**Pseudomonas putida Sigma factor AlgU negative regulatory protein (mucA)**

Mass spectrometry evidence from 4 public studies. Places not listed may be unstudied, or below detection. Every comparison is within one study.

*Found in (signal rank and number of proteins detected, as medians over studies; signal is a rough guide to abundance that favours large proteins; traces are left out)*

cultured cells  rank 1400 of 2600 (4 studies, 1100 to 2100)

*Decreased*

0.5 uM PQQ vs DMSO, start-phase culture — Pseudomonas putida KT2440 cells — 4.4x (n=4)
50 uM PQQ vs DMSO, start-phase culture — Pseudomonas putida KT2440 cells — 5.9x (n=4)
acetate vs glucose as sole carbon source — rhamnolipid-producing Pseudomonas putida JAG1 (KT2440 derivative) cells grown in M9 mineral medium — 1.7x (n=5)